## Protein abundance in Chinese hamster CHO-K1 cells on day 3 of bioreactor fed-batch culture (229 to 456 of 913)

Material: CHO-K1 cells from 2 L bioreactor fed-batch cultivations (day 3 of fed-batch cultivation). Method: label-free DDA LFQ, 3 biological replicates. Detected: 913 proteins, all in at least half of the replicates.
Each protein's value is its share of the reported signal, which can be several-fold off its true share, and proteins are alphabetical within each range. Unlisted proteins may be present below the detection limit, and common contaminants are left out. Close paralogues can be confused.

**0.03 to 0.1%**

| gene | protein name |
| --- | --- |
| 2700060E02Rik | Putative UPF0568 protein |
| Acaca | Acetyl-CoA carboxylase 1 |
| ADK | Adenosine kinase |
| Adrm1 | Proteasomal ubiquitin receptor ADRM1 |
| Aimp1 | Aminoacyl tRNA synthase complex-interacting multifunctional protein 1 |
| AIMP2 | Aminoacyl tRNA synthase complex-interacting multifunctional protein 2 |
| Anxa2 | Annexin |
| Arhgap1 | Rho GTPase-activating protein 1 |
| Atp6v1g1 | V-type proton ATPase subunit G |
| Bcas2 | Pre-mRNA-splicing factor SPF27 |
| Bzw2 | Basic leucine zipper and W2 domain-containing protein 2 |
| Caprin1 | Caprin-1 |
| Cdk1 | Cell division control protein 2-like |
| Cfl2 | Bromodomain adjacent to zinc finger domain protein 1A |
| Clta | Clathrin light chain |
| Cttn | Src substrate cortactin |
| Dnajc8 | DnaJ-like subfamily C member 8 |
| DNPH1 | 2-deoxynucleoside 5-phosphate N-hydrolase 1 |
| Dstn | Destrin |
| EIF3C | Eukaryotic translation initiation factor 3 subunit C |
| Eif3f | Eukaryotic translation initiation factor 3 subunit F |
| Eif3i | Eukaryotic translation initiation factor 3 subunit I |
| EIF3L | Eukaryotic translation initiation factor 3 subunit L |
| EIF3M | Eukaryotic translation initiation factor 3 subunit M |
| Eif4b | Eukaryotic translation initiation factor 4B |
| Ezr | Ezrin |
| Farsa | Phenylalanyl-tRNA synthetase alpha chain |
| Fermt2 | Fermitin family-like 2 |
| Get3 | ATPase Asna1 |
| Gm10269 | 60S ribosomal protein L35 |
| Gmps | GMP synthase [glutamine-hydrolyzing]-like protein |
| H671_1g1064 | Amidophosphoribosyltransferase |
| H671_1g1151 | Regulator of nonsense transcripts 1-like protein |
| H671_1g1295 | Ubiquitin-40S ribosomal protein S27a-like protein |
| H671_1g1349 | RNA-binding protein 8A |
| H671_1g1530 | Exportin-5 |
| H671_1g2253 | Heterogeneous nuclear ribonucleoprotein C-like 1-like isoform 2 |
| H671_1g2311 | Replication protein A 14 kDa subunit |
| H671_1g2329 | Hydroxyacyl-coenzyme A dehydrogenase |
| H671_1g2566 | 60S ribosomal protein L23a |
| H671_1g2886 | High mobility group protein B1 |
| H671_1g3499 | Lamina-associated polypeptide 2, isoforms beta/delta/epsilon/gamma |
| H671_20914 | Calpain small subunit 1-like protein |
| H671_21221 | Glucose-6-phosphate isomerase |
| H671_2g5647 | Twinfilin-1 |
| H671_2g6084 | Leucine-rich repeat-containing protein 15 |
| H671_2g6218 | Phospholipase A-2-activating protein |
| H671_2g6267 | Exosome component 10 isoform 1 |
| H671_2g6353 | Alpha-aminoadipic semialdehyde dehydrogenase-like protein |
| H671_2g6372 | Pyrroline-5-carboxylate reductase 3-like protein |
| H671_2g6481 | Heat shock protein |
| H671_3g11227 | 60S ribosomal protein L27a |
| H671_3g8589 | Tight junction protein ZO-2 |
| H671_3g8828 | Drebrin-like protein |
| H671_3g9525 | Calreticulin |
| H671_3g9582 | Liver carboxylesterase 1-like protein |
| H671_3g9583 | Liver carboxylesterase 1-like protein |
| H671_3g9664 | Neuroblast differentiation-associated protein AHNAK-like protein |
| H671_4g11818 | Twinfilin-1 |
| H671_4g12565 | Mannose-6-phosphate isomerase |
| H671_4g13027 | Uridine 5-monophosphate synthase |
| H671_4g13212 | Kinesin-like protein KIF15 |
| H671_4g13275 | Mevalonate kinase |
| H671_4g13293 | Solute carrier family 26 member 6-like protein |
| H671_4g13415 | Protein CDV3 homolog |
| H671_5g13631 | Dihydrolipoyl dehydrogenase |
| H671_5g14835 | Peroxiredoxin-6-like protein |
| H671_7g18193 | Nucleoside diphosphate kinase |
| H671_7g18194 | Nucleoside diphosphate kinase |
| H671_7g18341 | Putative nuclear protein localization protein 4 like protein |
| H671_7g18832 | Hematological and neurological expressed 1 protein |
| H671_8g19533 | T-complex protein 1 subunit eta |
| H671_8g19567 | Bifunctional methylenetetrahydrofolate dehydrogenase/cyclohydrolase |
| H671_xg19889 | Ribosomal protein S6 kinase alpha-3 |
| H671_xg20275 | Phosphoglycerate kinase |
| H671_xg20290 | Ubiquilin-2-like protein |
| H671_xg20529 | 3-hydroxyacyl-CoA dehydrogenase type-2 |
| H671_xg20754 | Filamin-A |
| Hdgf | Hepatoma-derived growth factor |
| Hnrnpc | Heterogeneous nuclear ribonucleoprotein C-like 1-like isoform 5 |
| Hnrnph2 | Heterogeneous nuclear ribonucleoprotein H2 |
| Hspa8 | Heat shock cognate protein |
| I79_000232 | Diphosphomevalonate decarboxylase |
| I79_000383 | Importin-5 |
| I79_000735 | Coatomer subunit beta |
| I79_000956 | Na(+)/H(+) exchange regulatory cofactor NHE-RF |
| I79_001511 | Protein KIAA1967-like |
| I79_001578 | Leucine-rich PPR motif-containing protein, mitochondrial |
| I79_001795 | ADP-sugar pyrophosphatase |
| I79_001876 | Ribosome-binding protein 1 |
| I79_001963 | Arginyl-tRNA synthetase, cytoplasmic |
| I79_002147 | Eukaryotic peptide chain release factor GTP-binding subunit ERF3B |
| I79_002180 | Vinculin |
| I79_002356 | Protein SEC13-like |
| I79_002615 | SAM domain and HD domain-containing protein 1 |
| I79_002635 | Protein-glutamine gamma-glutamyltransferase 2 |
| I79_002670 | Cullin-associated NEDD8-dissociated protein 1 |
| I79_003116 | Nuclease domain-containing protein 1 |
| I79_003356 | Aspartyl-tRNA synthetase, cytoplasmic |
| I79_003681 | Cathepsin B |
| I79_003857 | MKI67 FHA domain-interacting nucleolar phosphoprotein |
| I79_004073 | Eukaryotic translation initiation factor 2 subunit 1 |
| I79_004104 | UDP-glucose:glycoprotein glucosyltransferase 1 |
| I79_004332 | Heat shock 70 kDa protein 4 |
| I79_005085 | Coatomer subunit epsilon |
| I79_005446 | Histidine triad nucleotide-binding protein 1 |
| I79_005851 | Glucosidase 2 subunit beta |
| I79_006118 | Alpha-1,4 glucan phosphorylase |
| I79_006244 | Galectin |
| I79_006290 | Sialic acid synthase |
| I79_006660 | Glutathione peroxidase |
| I79_006739 | 60S ribosomal protein L4 |
| I79_007024 | Elongator complex protein 1 |
| I79_008246 | CTP synthase |
| I79_008542 | Importin-4 |
| I79_008707 | H1.2 linker histone, cluster member |
| I79_009701 | Small nuclear ribonucleoprotein Sm D1 |
| I79_010006 | Annexin |
| I79_010564 | Microtubule-associated protein 1B |
| I79_011108 | 14-3-3 protein eta |
| I79_011234 | Glyceraldehyde-3-phosphate dehydrogenase |
| I79_011286 | Microtubule-associated protein |
| I79_011354 | Nuclear transport factor 2 |
| I79_011661 | Adenosine deaminase |
| I79_011849 | Drebrin-like protein |
| I79_012022 | Peptidylprolyl isomerase |
| I79_012527 | Isoleucyl-tRNA synthetase, cytoplasmic |
| I79_012757 | 4-trimethylaminobutyraldehyde dehydrogenase |
| I79_012981 | BH3-interacting domain death agonist |
| I79_013090 | Myosin-Vb |
| I79_013109 | UDP-N-acetylhexosamine pyrophosphorylase |
| I79_013326 | Protein canopy-like 3 |
| I79_013360 | Bleomycin hydrolase |
| I79_013434 | Endoplasmic reticulum resident protein ERp44 |
| I79_013513 | Partner of Y14 and mago |
| I79_013731 | Myb-binding protein 1A |
| I79_013857 | Thimet oligopeptidase |
| I79_013996 | Aldose 1-epimerase |
| I79_014170 | Lysosomal alpha-glucosidase |
| I79_014194 | Glyoxalase domain-containing protein 4 |
| I79_014208 | Putative G-protein coupled receptor 111 |
| I79_014328 | Galactokinase |
| I79_014645 | Ubiquitin carboxyl-terminal hydrolase |
| I79_015376 | Plectin |
| I79_015549 | 60S ribosomal protein L7 |
| I79_015744 | Annexin |
| I79_016134 | Moesin |
| I79_016405 | Glyceraldehyde-3-phosphate dehydrogenase |
| I79_016476 | Spliceosome RNA helicase BAT1 |
| I79_016665 | Aldehyde dehydrogenase family 16 member A1 |
| I79_016735 | UBX domain-containing protein 1 |
| I79_017077 | Acetoacetyl-CoA synthetase |
| I79_017225 | DNA helicase |
| I79_017258 | [Protein ADP-ribosylarginine] hydrolase |
| I79_017309 | Nucleosome-binding protein 1 |
| I79_017662 | Phosphoserine phosphatase |
| I79_018572 | Ran GTPase-activating protein 1 |
| I79_018719 | Glutathione S-transferase A4 |
| I79_018909 | Proteasome-associated protein ECM29-like |
| I79_019653 | Importin-7 |
| I79_019750 | Peroxiredoxin-5, mitochondrial |
| I79_019852 | Cysteine and histidine-rich domain-containing protein 1 |
| I79_020170 | Proteasome subunit beta type |
| I79_020407 | Ribose-phosphate pyrophosphokinase 2 |
| I79_021006 | 40S ribosomal protein S29 |
| I79_021315 | BAG family molecular chaperone regulator 3 |
| I79_021945 | Pre-mRNA-processing factor 19 |
| I79_022098 | Ferritin |
| I79_022109 | Serpin B6 |
| I79_022432 | Serine/arginine repetitive matrix protein 2 |
| I79_022646 | Succinate dehydrogenase [ubiquinone] flavoprotein subunit, mitochondrial |
| I79_023004 | Serrate RNA effector molecule-like |
| I79_023011 | Sjoegren syndrome/scleroderma autoantigen 1 |
| I79_023266 | Fumarylacetoacetase |
| I79_023269 | Isoamyl acetate-hydrolyzing esterase 1-like |
| I79_023494 | Heterogeneous nuclear ribonucleoprotein U-like protein 2 |
| I79_023780 | ADP-ribosylation factor-binding protein GGA2 |
| I79_023952 | UDP-N-acetylhexosamine pyrophosphorylase-like protein 1 |
| I79_024324 | Glutathione S-transferase Mu 6 |
| I79_024459 | Cystatin-B |
| I79_024610 | Protein transport protein Sec31A |
| Impdh1 | Inosine-5-monophosphate dehydrogenase |
| Kars | Lysine--tRNA ligase |
| Lamc1 | Laminin subunit gamma-1 |
| Lasp1 | LIM and SH3 domain protein 1 |
| Metap1 | Methionine aminopeptidase |
| Myl12a | Myosin regulatory light chain 12B |
| Nsun2 | tRNA (Cytosine-5-)-methyltransferase NSUN2 |
| Otub1 | Ubiquitin thioesterase OTUB1 |
| Pafah1b3 | Platelet-activating factor acetylhydrolase IB subunit gamma-like protein |
| Pck2 | Phosphoenolpyruvate carboxykinase |
| Pcmt1 | Protein-L-isoaspartate O-methyltransferase |
| Pdap1 | 28 kDa heat-and acid-stable phosphoprotein |
| Pir | Pirin-like protein |
| Polr1c | DNA-directed RNA polymerases I and III subunit RPAC1-like protein |
| Ppib | Peptidyl-prolyl cis-trans isomerase |
| Prkar1a | cAMP-dependent protein kinase type I-alpha regulatory subunit |
| Prmt1 | Protein arginine N-methyltransferase 1 |
| Psma1 | Proteasome subunit alpha type |
| Psmd12 | 26S proteasome non-ATPase regulatory subunit 12 |
| Psmd4 | 26S proteasome non-ATPase regulatory subunit 4 |
| Psmg1 | Proteasome assembly chaperone 1 |
| Puf60 | Poly(U)-binding-splicing factor PUF60 |
| Rac1 | Uncharacterized protein |
| Rdx | Radixin |
| Rnpep | Aminopeptidase B |
| Rpe | Ribulose-phosphate 3-epimerase |
| Rpl5 | 60S ribosomal protein L5 |
| Rrm1 | Ribonucleoside-diphosphate reductase |
| Sept2 | Septin-2 |
| Sh3bgrl | SH3 domain-binding glutamic acid-rich-like protein |
| Sh3gl1 | Endophilin-A2 |
| Snrnp200 | U5 small nuclear ribonucleoprotein 200 kDa helicase |
| Snrpe | Small nuclear ribonucleoprotein E |
| Sptbn1 | Spectrin beta chain, non-erythrocytic 1 |
| Srsf5 | Splicing factor, arginine/serine-rich 5 |
| SUCLG1 | Succinate--CoA ligase |
| Tars | Threonyl-tRNA synthetase, cytoplasmic |
| Tbca | Tubulin-specific chaperone A |
| Tceb1 | Elongin-C |
| Tpd52l2 | Uncharacterized protein C20orf135-like |
| Txnl1 | Thioredoxin-like protein 1 |
| Ube2d3 | Ubiquitin-conjugating enzyme E2 D3-like protein |
| Uchl4 | Ubiquitin carboxyl-terminal hydrolase |
| Vim | Vimentin |
| Vta1 | Vacuolar protein sorting-associated protein VTA1-like |
| Wdr61 | WD repeat-containing protein 61 |
| Yars | Tyrosine--tRNA ligase |